== NCU00199 Nucleoporin NUP188 in Neurospora crassa ==

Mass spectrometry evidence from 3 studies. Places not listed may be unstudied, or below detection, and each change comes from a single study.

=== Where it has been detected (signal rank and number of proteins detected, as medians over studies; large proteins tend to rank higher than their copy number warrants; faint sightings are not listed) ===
• conidia — #320 of 3600 (1 study)
• mycelium — #580 of 3600 (1 study)
• cultured cells — #820 of 3200 (2 studies, 310 to 1300)